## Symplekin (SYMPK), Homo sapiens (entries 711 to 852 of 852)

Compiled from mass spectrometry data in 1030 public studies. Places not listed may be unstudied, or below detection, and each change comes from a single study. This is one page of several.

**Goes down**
* day 10 vs day 1 of differentiation, without IGF1 — primary human myotubes differentiated in culture from skeletal muscle myoblasts in serum-free medium — 1.6× (n=4)
* day 10 vs day 1 of differentiation, with IGF1 — primary human myotubes differentiated in culture from skeletal muscle myoblasts in serum-free medium — 2.1× (n=4)
* wheldone (1 µM, 24 h) vs DMSO — human OV231 ovarian cancer cells — 1.7× (n=3)
* PC3 prostate cancer cells vs benign RWPE-1 cells, both in MEM — human PC3 prostate cancer cells vs human RWPE-1 benign prostate epithelial cells — 1.5× (n=3)
* day 8 vs day 0 of neuronal induction, 2D culture — human ReNcell neural stem cells differentiated into neurons — 1.4× (n=2)
* day 18 vs day 0 of neuronal induction, 2D culture — human ReNcell neural stem cells differentiated into neurons — 1.8× (n=2)
* palbociclib alone (enlarged) vs palbociclib plus Torin1 for 6 days — human RPE1 cells arrested in G1 with palbociclib — 1.3× (n=3)
* 10-fold excess cysteine vs complete medium (24 h) — human SKBR3 cells — 1.8× (n=3)
* reconditioning with whole blood vs decellularized — tissue-engineered human veins — 1.5× (n=15)
* aging vs control — human WI-38 fibroblast cells — 2×

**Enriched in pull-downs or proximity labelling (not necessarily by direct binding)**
* BirA*-CAPAM pull-down vs NLS-BirA* — streptavidin BioID pull-downs from human HEK293 T-REx Flp-In cells — 2.1× (n=3)
* METTL3-BirA* (C-terminal) pull-down vs NLS-BirA* — streptavidin BioID pull-downs from human HEK293 T-REx Flp-In cells — 2.1× (n=4)
* BirA*-METTL3 (N-terminal) pull-down vs BirA* alone — streptavidin BioID pull-downs from human HEK293 T-REx Flp-In cells — 2.4× (n=4)
* BirA*-METTL3 (N-terminal) pull-down vs NLS-BirA* — streptavidin BioID pull-downs from human HEK293 T-REx Flp-In cells — 2.4× (n=4)
* RNA1.2 sense probe vs antisense probe — lncRNA RAP-MS pull-downs from human foreskin fibroblasts lytically infected with HCMV Toledo — quantified only in RNA1.2 sense (n=2)
* RNA4.9 sense probe vs antisense probe — lncRNA RAP-MS pull-downs from human foreskin fibroblasts lytically infected with HCMV Toledo — quantified only in RNA4.9 sense (n=2)
* TurboID-PARP7 pull-down vs parental cells without TurboID — streptavidin pull-downs of biotinylated proteins from human HAP1 cells — 52× (n=3)
* ZC3H4-TurboID pull-down vs wild-type control pull-down — streptavidin pull-downs from human HCT116 cells — 36× (n=5)
* RPN11-tag pull-down vs untagged wild-type control, both crosslinked — streptavidin pull-downs from human HCT116 cells — quantified only in RPN11 bait (n=2)
* wild-type Sec61b pull-down vs control pull-down — Sec61b pull-downs from human HEK293 cells — 6.2× (n=2)
* wild-type Sec61b pull-down with ER stress-inducing drug vs control pull-down — Sec61b pull-downs from human HEK293 cells — 6.7× (n=2)
* BirA*Flag-tLT330 pull-down vs BirA*Flag alone — streptavidin pull-downs from human HEK293 cells — 2.8× (n=3)
* tLT330-BirA*Flag pull-down vs BirA*Flag alone — streptavidin pull-downs from human HEK293 cells — 7.4× (n=3)
* BmTyr with Cu labeling vs untransfected — human HEK293T cells, nucleus proximity-labeling samples — 14× (n=3)
* ZBTB7A-GFP pull-down vs GFP alone — anti-GFP chromatin pull-downs from human HEK293T cells with doxycycline-induced GFP-tagged protein — quantified only in ZBTB7A-GFP (n=2)
* TurboID-FOXQ1 pull-down vs TurboID alone — streptavidin pull-downs from human HEK293T cells expressing TurboID, treated with biotin — 6.8× (n=4)
* TurboID-FOXD1 pull-down vs TurboID alone — streptavidin pull-downs from human 293T cells expressing TurboID — 3.5× (n=3)
* TurboID-FOXN4 pull-down vs TurboID alone — streptavidin pull-downs from human 293T cells expressing TurboID — 14× (n=3)
* BBS4-GFP pull-down vs GFP alone — anti-GFP pull-downs from human HEK293T cells transfected with GFP constructs — quantified only in BBS4 bait (n=4)
* MYB ChIP vs IgG ChIP, both DMSO-treated — ChIP pull-downs of crosslinked chromatin from human Jurkat cells — 5.6× (n=4)
* MYB ChIP vs IgG ChIP, both dTAG-treated — ChIP pull-downs of crosslinked chromatin from human Jurkat cells — 5.1× (n=4)
* Flag-UBL3 pull-down vs Flag-UBL3 C113/114A mutant pull-down — anti-FLAG pull-downs from human MDA-MB-231 cells — quantified only in Flag-UBL3 (n=3)
* IFNAR2-TurboID vs Lyn11-GFP-TurboID, no IFN-α2 — streptavidin pull-downs of biotinylated proteins from human MRC-5/hTERT lung fibroblasts expressing TurboID fusions — quantified only in IFNAR2 0 min (n=3)
* IFNAR2-TurboID vs Lyn11-GFP-TurboID, both with IFN-α2 for 20 min — streptavidin pull-downs of biotinylated proteins from human MRC-5/hTERT lung fibroblasts expressing TurboID fusions — quantified only in IFNAR2 20 min (n=3)
* IFNAR2-TurboID vs Lyn11-GFP-TurboID, both with IFN-α2 for 60 min — streptavidin pull-downs of biotinylated proteins from human MRC-5/hTERT lung fibroblasts expressing TurboID fusions — quantified only in IFNAR2 60 min (n=3)
* TYK2-TurboID vs TurboID-GFP-NES, both with IFN-α2 for 120 min — streptavidin pull-downs of biotinylated proteins from human MRC-5/hTERT lung fibroblasts expressing TurboID fusions — 3× (n=3)
* CXXC1 pull-down vs IgG control — anti-IgG, anti-CXXC1 and anti-SETD1 immunoprecipitations from human multiple myeloma cells — 5× (n=4)
* anti-PCGF6 pull-down vs rabbit IgG, DMSO-treated cells — RIME pull-downs from human OCI-Ly7 lymphoma cells — 7.2× (n=4)
* HILPDA-TurboID pull-down vs NES-TurboID pull-down — streptavidin pull-downs from human RCC4 clear cell renal carcinoma cells expressing TurboID fusions — 17× (n=2)
* TurboID-CSN5 with biotin vs without biotin — streptavidin pull-downs from human RPMI8226 cells expressing TurboID-CSN5 — 2.9× (n=3)
* TurboID-PML wild type vs TurboID alone — streptavidin pull-downs from human U2OS cell lines stably expressing TurboID constructs — 2.1× (n=3)
* TurboID-PML 3MAS mutant vs TurboID alone — streptavidin pull-downs from human U2OS cell lines stably expressing TurboID constructs — 4.1× (n=3)
* HA-RPB3 pull-down vs untagged control pull-down — anti-HA pull-downs of the chromatin fraction from human U2OS SPT6-AID cells — 3.5× (n=3)
* YFP-PML pull-down vs wild-type control pull-down, both untreated — anti-GFP nanobody pull-downs from nuclear extracts of human U2OS cells — 4.5× (n=4)
* YFP-PML pull-down vs wild-type control pull-down, both treated with 1 uM arsenic for 2 h — anti-GFP nanobody pull-downs from nuclear extracts of human U2OS cells — 4× (n=4)
* anti-SUMO2/3 IP vs control IgG IP, in SENP3 knockout cells — immunoprecipitates from human U2OS cells — 340× (n=3)

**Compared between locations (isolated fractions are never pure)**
* embryonal carcinoma cells vs foreskin fibroblasts — Homo sapiens — 3.8× higher (n=3)
* cancer-associated fibroblasts vs cancer cell lines — Homo sapiens — 1.8× lower (n=3)
* nucleus vs cytosol, resting cells — Homo sapiens CD4+ T cells — 7.6× higher (n=3)
* isolated cerebral vessels vs bulk cortical tissue — cortical brain tissue of healthy adult humans — 3.6× higher (n=4)
* nucleus vs cytoplasm in mock-infected cells — Homo sapiens cultured cells — 14× higher (n=4)
* embryonic stem cells vs foreskin fibroblasts — Homo sapiens — 3.4× higher (n=3)
* foreskin fibroblasts vs H9 embryonic stem cells — Homo sapiens — 1.5× lower (n=3)
* nuclear vs cytoplasmic fraction, mock-infected — Homo sapiens foreskin fibroblasts — 26× higher (n=3)
* nuclear fraction vs cytoplasmic fraction — Homo sapiens HEK293F cells — 12× higher (n=4)
* HUVECs vs iPSCs — Homo sapiens — 3× lower (n=3)
* neurites vs somata, wild-type ZNF804A — Homo sapiens iPSC-derived cortical neurons — 3× lower (n=5)
* 30,000 g pellet vs 10,000 g pellet — extracellular vesicles from conditioned medium of human Jurkat cells — 6.8× lower (n=3)
* 100,000 g pellet vs 10,000 g pellet — extracellular vesicles from conditioned medium of human Jurkat cells — 5.1× lower (n=3)
* hSYN1::dTomato+ neurons vs SOX2::EGFP+ progenitors at day 40 — Homo sapiens — 1.3× lower (n=3)

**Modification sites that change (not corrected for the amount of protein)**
* S1170 phosphorylation (Q92797): 8 days vs 0 min of differentiation — human pluripotent stem cells differentiating into cerebral organoids — 1.5× higher (n=4)
* S1171 phosphorylation (Q92797): 4 days vs 0 min of differentiation — human pluripotent stem cells differentiating into cerebral organoids — 1.6× higher (n=4)
* S1171 phosphorylation (Q92797): 8 days vs 0 min of differentiation — human pluripotent stem cells differentiating into cerebral organoids — 1.5× higher (n=4)
* S1173 phosphorylation (Q92797): DYRK1B-SFB overexpression (doxycycline, 36 h) vs DYRK1B control line — human RPE1 epithelial cells — 1.7× higher (n=2)
* S1173 phosphorylation (Q92797): DYRK1A(WT)-SFB overexpression vs parental — human RPE-1 retinal pigment epithelial cells — 2.6× higher (n=4)
* S1173 phosphorylation (Q92797): kinase-dead DYRK1A(K188R)-SFB vs wild-type DYRK1A-SFB overexpression — human RPE-1 retinal pigment epithelial cells — 2.7× lower (n=4)
* S1173 phosphorylation (Q92797): SCF (8 min) vs untreated — human skin-derived mast cells cultured from skin — quantified only in SCF 8 min (n=3)
* S1173 phosphorylation (Q92797): SCF (30 min) vs untreated — human skin-derived mast cells cultured from skin — quantified only in SCF 30 min (n=3)
* S1173 phosphorylation (Q92797): SCF (8 min) vs untreated — human skin-derived mast cells cultured from foreskin tissue — quantified only in SCF 8 min (n=3)
* S1173 phosphorylation (Q92797): SCF (30 min) vs untreated — human skin-derived mast cells cultured from foreskin tissue — quantified only in SCF 30 min (n=3)
* S1173 phosphorylation (Q92797): LB-100 (4 µM, 12 h) vs untreated — human SW-480 colorectal adenocarcinoma cells — 1.6× lower (n=4)
* S1173 phosphorylation (Q92797): hypoxia and glucose deprivation vs normoxia and glucose-replete — human T24 bladder cancer cells — 1.9× higher (n=3)
* S1175 phosphorylation (Q92797): 30 min anti-IgM stimulation vs unstimulated, both with DMSO solvent — human BL-2 Burkitt lymphoma cells — 1.4× higher (n=2)
* S1175 phosphorylation (Q92797): 10% serum (10 min) vs untreated — human cardiac myocytes (HCM) in culture — 1.7× higher (n=4)
* S1175 phosphorylation (Q92797): cisplatin for 24 h vs untreated, V5-CT45 cells — human OVCAR5 ovarian cancer cells — quantified only in CT45 cisplatin 24h (n=4)
* S1175 phosphorylation (Q92797): DYRK1B-SFB overexpression (doxycycline, 36 h) vs DYRK1B control line — human RPE1 epithelial cells — 1.3× higher (n=2)
* S1175 phosphorylation (Q92797): SCF (8 min) vs untreated — human skin-derived mast cells cultured from skin — 2.4× higher (n=3)
* S1175 phosphorylation (Q92797): SCF (30 min) vs untreated — human skin-derived mast cells cultured from skin — 2.8× higher (n=3)
* S1175 phosphorylation (Q92797): SCF (8 min) vs untreated — human skin-derived mast cells cultured from foreskin tissue — 2.4× higher (n=3)
* S1175 phosphorylation (Q92797): SCF (30 min) vs untreated — human skin-derived mast cells cultured from foreskin tissue — 2.8× higher (n=3)
* S1243 phosphorylation (Q92797): 10% serum (10 min) vs untreated — human cardiac myocytes (HCM) in culture — 1.6× lower (n=4)
* S1243 phosphorylation (Q92797): 2 µM rosiglitazone vs solvent control — differentiated human SGBS adipocytes at day 12 — 1.5× higher (n=4)
* S1243 phosphorylation (Q92797): SCF (30 min) vs untreated — human skin-derived mast cells cultured from skin — 2× lower (n=3)
* S1243 phosphorylation (Q92797): SCF (30 min) vs untreated — human skin-derived mast cells cultured from foreskin tissue — 2× lower (n=3)
* S1243 phosphorylation (Q92797): 4 days vs 0 min of differentiation — human pluripotent stem cells differentiating into cerebral organoids — 1.3× higher (n=4)
* S1243 phosphorylation (Q92797): 8 days vs 0 min of differentiation — human pluripotent stem cells differentiating into cerebral organoids — 1.4× higher (n=4)
* S1243 phosphorylation (Q92797): LB-100 (4 µM, 12 h) vs untreated — human SW-480 colorectal adenocarcinoma cells — 2.1× lower (n=4)
* S1243 phosphorylation (Q92797): lipid-tethered Siglec-9 glycopolypeptide vs vehicle, both with LPS for 5 min — CMAS knockout THP-1 macrophages stimulated with LPS — 1.3× lower (n=3)
* S1243 phosphorylation (Q92797): 10 µM ALGERNON (72 h) vs untreated — human U251 glioblastoma cells — 2.3× lower (n=4)
* S1243 phosphorylation (Q92797): thapsigargin (1 h) vs DMSO control — human U2OS cells — 5.5× lower (n=4)
* S1259 phosphorylation (Q92797): CT45 siRNA vs control siRNA, untreated — human 59M ovarian cancer cells — 2.1× lower (n=4)
* S1259 phosphorylation (Q92797): CT45 siRNA vs control siRNA, carboplatin — human 59M ovarian cancer cells — 1.6× lower (n=4)
* S1259 phosphorylation (Q92797): 30 min anti-IgM stimulation vs unstimulated, both with DMSO solvent — human BL-2 Burkitt lymphoma cells — 1.5× lower (n=2)
* S1259 phosphorylation (Q92797): VEGFA (15 min) vs untreated — human coronary artery endothelial cells in culture — 3× lower (n=4)
* S1259 phosphorylation (Q92797): MRTX1257 (24 h) vs DMSO — human NCI-H358 lung cancer cells — 1.4× higher (n=4)
* S1259 phosphorylation (Q92797): Salmonella infection for 2 h vs 30 min — human HCT116 cells — 1.8× higher (n=3)
* S1259 phosphorylation (Q92797): cisplatin for 24 h vs untreated, V5-CT45 cells — human OVCAR5 ovarian cancer cells — quantified only in CT45 cisplatin 24h (n=4)
* S1259 phosphorylation (Q92797): copanlisib plus subasumstat (24 h) vs vehicle control (24 h) — human pancreatic ductal adenocarcinoma cells — 1.7× higher (n=3)
* S1259 phosphorylation (Q92797): SCF (30 min) vs untreated — human skin-derived mast cells cultured from skin — 2× lower (n=3)
* S1259 phosphorylation (Q92797): SCF (30 min) vs untreated — human skin-derived mast cells cultured from foreskin tissue — 2× lower (n=3)
* S1259 phosphorylation (Q92797): LB-100 (4 µM, 12 h) vs untreated — human SW-480 colorectal adenocarcinoma cells — 1.6× lower (n=4)
* S1259 phosphorylation (Q92797): lipid-tethered Siglec-9 glycopolypeptide vs vehicle, both with LPS for 5 min — CMAS knockout THP-1 macrophages stimulated with LPS — 1.5× lower (n=3)
* S1259 phosphorylation (Q92797): 10 µM ALGERNON (72 h) vs untreated — human U251 glioblastoma cells — 2.8× lower (n=4)
* S353 phosphorylation (Q92797): 30 min anti-IgM stimulation vs unstimulated, both with DMSO solvent — human BL-2 Burkitt lymphoma cells — 1.5× higher (n=2)
* S494 phosphorylation (Q92797): 30 min anti-IgM stimulation vs unstimulated, both with DMSO solvent — human BL-2 Burkitt lymphoma cells — 1.5× higher (n=2)
* S494 phosphorylation (Q92797): 10% serum (10 min) vs untreated — human BT-474 cells — 6× higher (n=4)
* S494 phosphorylation (Q92797): 10% serum (10 min) vs untreated — human cardiac myocytes (HCM) in culture — 2.8× higher (n=4)
* S494 phosphorylation (Q92797): bFGF (50 ng/ml, 5 min) vs PBS, both with DMSO pretreatment — human D425 medulloblastoma cells — 1.3× higher (n=3)
* S494 phosphorylation (Q92797): bFGF (50 ng/ml, 5 min) vs PBS, both with Prostetin pretreatment — human D425 medulloblastoma cells — 1.4× higher (n=3)
* S494 phosphorylation (Q92797): 10% serum (10 min) vs untreated — human DLD-1 cells — 6.1× higher (n=4)
* S494 phosphorylation (Q92797): 10% serum (10 min) vs untreated — human HaCaT cells — 6.2× higher (n=4)
* S494 phosphorylation (Q92797): glucagon vs vehicle — human hepatocellular carcinoma cells, phosphopeptide-enriched — 19× higher (n=4)
* S494 phosphorylation (Q92797): 10% serum (10 min) vs untreated — human MIA PaCa-2 cells — 2.4× higher (n=4)
* S494 phosphorylation (Q92797): 10% serum (10 min) vs untreated — human ML-1 cells — 2× higher (n=4)
* S494 phosphorylation (Q92797): vvDD-IL2 vaccinia virus infection vs mock — human PANC-1 pancreatic carcinoma cells — 1.4× higher (n=4)
* S494 phosphorylation (Q92797): SCF (8 min) vs untreated — human skin-derived mast cells cultured from skin — 1.9× higher (n=3)
* S494 phosphorylation (Q92797): SCF (8 min) vs untreated — human skin-derived mast cells cultured from foreskin tissue — 1.9× higher (n=3)
* S494 phosphorylation (Q92797): lipid-tethered Siglec-9 glycopolypeptide vs vehicle, both with LPS for 5 min — CMAS knockout THP-1 macrophages stimulated with LPS — 1.9× higher (n=3)
* S494 phosphorylation (Q92797): ionizing irradiation vs untreated, urea lysis — human U2OS osteosarcoma cells — 2.5× higher (n=3)
* S494 phosphorylation (Q92797): ionizing irradiation vs untreated, RNA-Bee lysis — human U2OS osteosarcoma cells — 3.3× higher (n=3)
* S501 phosphorylation (Q92797): 10% serum (10 min) vs untreated — human cardiac myocytes (HCM) in culture — 14× lower (n=4)
* S501 phosphorylation (Q92797): 10% serum (10 min) vs untreated — human ML-1 cells — 2.9× lower (n=4)
* S510 phosphorylation (Q92797): 10% serum (10 min) vs untreated — human BT-474 cells — 1.5× lower (n=4)
* S510 phosphorylation (Q92797): 10% serum (10 min) vs untreated — human cardiac myocytes (HCM) in culture — 26× lower (n=4)
* S510 phosphorylation (Q92797): 10% serum (10 min) vs untreated — human DLD-1 cells — 1.7× lower (n=4)
* S510 phosphorylation (Q92797): 10% serum (10 min) vs untreated — human HaCaT cells — 1.6× lower (n=4)
* T1246 phosphorylation (Q92797): 2 µM rosiglitazone vs solvent control — differentiated human SGBS adipocytes at day 12 — 2.1× higher (n=4)
* T1257 phosphorylation (Q92797): 30 min anti-IgM stimulation vs unstimulated, both with DMSO solvent — human BL-2 Burkitt lymphoma cells — 1.3× lower (n=2)
* T1257 phosphorylation (Q92797): brigatinib (2.5 µM, 24 h) vs untreated — human OVCAR-8 ovarian cancer cells — 1.4× higher (n=3)
* T1257 phosphorylation (Q92797): SCF (8 min) vs untreated — human skin-derived mast cells cultured from skin — 2.2× higher (n=3)
* T1257 phosphorylation (Q92797): SCF (8 min) vs untreated — human skin-derived mast cells cultured from foreskin tissue — 2.2× higher (n=3)
* T1257 phosphorylation (Q92797): 1 day vs 0 min of differentiation — human pluripotent stem cells differentiating into cerebral organoids — 1.3× higher (n=4)
* T1257 phosphorylation (Q92797): 4 days vs 0 min of differentiation — human pluripotent stem cells differentiating into cerebral organoids — 1.9× higher (n=4)
* T1257 phosphorylation (Q92797): 8 days vs 0 min of differentiation — human pluripotent stem cells differentiating into cerebral organoids — 2× higher (n=4)
* T1257 phosphorylation (Q92797): lipid-tethered Siglec-9 glycopolypeptide vs vehicle, both with LPS for 5 min — CMAS knockout THP-1 macrophages stimulated with LPS — 1.5× lower (n=3)
* T1257 phosphorylation (Q92797): 10 µM ALGERNON (72 h) vs untreated — human U251 glioblastoma cells — 3.2× lower (n=4)
* T1257 and/or S1259 phosphorylation (Q92797): 10% serum (10 min) vs untreated — human cardiac myocytes (HCM) in culture — 1.7× higher (n=4)
* T1257 and/or S1259 phosphorylation (Q92797): overnight delay vs direct processing, both snap-frozen — mononuclear cells from acute myeloid leukemia patient blood, snap-frozen — 2.4× lower (n=2)
* T193 and/or S195 phosphorylation (Q92797): activation for 15 min vs unstimulated — human Jurkat T cells — 6.4× higher (n=3)
* T193 and/or S195 phosphorylation (Q92797): activation for 6 h vs unstimulated — human Jurkat T cells — 4.6× higher (n=3)
* T193 and/or S195 phosphorylation (Q92797): activation for 18 h vs unstimulated — human Jurkat T cells — 5.3× higher (n=3)
* T20 phosphorylation (Q92797): 10% serum (10 min) vs untreated — human cardiac myocytes (HCM) in culture — 3.9× higher (n=4)